**eRF1 – Eukaryotic peptide chain release factor subunit 1, Drosophila melanogaster**

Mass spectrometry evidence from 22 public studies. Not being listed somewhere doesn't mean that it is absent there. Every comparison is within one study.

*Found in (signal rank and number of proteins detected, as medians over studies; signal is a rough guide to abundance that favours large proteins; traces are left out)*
preblastoderm embryo extract | no. 360 of 2500 (1 study)
testis | no. 620 of 5700 (1 study)
embryo | no. 340 of 1600 (1 study)
S2 cells | no. 380 of 1400 (1 study)
larva | no. 790 of 5100 (2 studies, 570 to 1000)
S2 cells (Drosophila melanogaster with Cricket paralysis virus) | no. 410 of 1400 (1 study)
prepupa | no. 960 of 6900 (1 study)
S2R+ cells | no. 1100 of 4200 (1 study)
whole body | no. 1200 of 4900 (2 studies, 800 to 1700)
midgut | no. 690 of 1400 (3 studies, 620 to 970)
male accessory gland | no. 1100 of 1600 (1 study)
head | no. 2000 of 5300 (3 studies, 1400 to 2500)
flight muscle | no. 1300 of 2200 (1 study)

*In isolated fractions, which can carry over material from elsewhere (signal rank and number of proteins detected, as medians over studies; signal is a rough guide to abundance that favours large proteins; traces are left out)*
L2-4 cells, soluble nuclear extract | no. 170 of 3800 (1 study)
L2-4 cells, chromatin | no. 180 of 3400 (1 study)
L2-4 cells, cytoplasm | no. 490 of 3300 (1 study)
L2-4 cells, membranes | no. 640 of 3900 (1 study)
embryo, nucleus | no. 750 of 3600 (1 study)
L2-4 cells, final pellet | no. 730 of 3300 (1 study)
S2 cells, lipid droplets | no. 820 of 4100 (1 study)

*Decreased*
POLγ exonuclease-deficient mtDNA mutator vs tamas wild-type control — fat body of third instar Drosophila melanogaster larvae — 2.1x (n=4)

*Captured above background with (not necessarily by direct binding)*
cytosolic V5-TurboID vs lacZ without TurboID — NeutrAvidin pull-downs of biotinylated proteins from fat body of Drosophila melanogaster larvae 6 h after wing imaginal disc ablation — 24x (n=3)
cytosolic V5-TurboID vs lacZ without TurboID — NeutrAvidin pull-downs of biotinylated proteins from fat body of Drosophila melanogaster larvae 0 h after wing imaginal disc ablation — 35x (n=3)
cytosolic V5-TurboID vs lacZ without TurboID — NeutrAvidin pull-downs of biotinylated proteins from fat body of non-ablated Drosophila melanogaster larvae, sampled at the 0 h time point — 20x (n=3)
UV crosslinked vs non-crosslinked — oligo-dT polyA+ RNA pull-downs from Drosophila S2 cells — 3x (n=3)
formaldehyde crosslinked vs non-crosslinked — oligo-dT polyA+ RNA pull-downs from Drosophila S2 cells — 4.7x (n=3)
Cmb:GFP with GFP nanobody-TurboID vs flies without Cmb:GFP — streptavidin pull-downs from testes lysates of Drosophila expressing GFP nanobody-TurboID — 2x (n=3)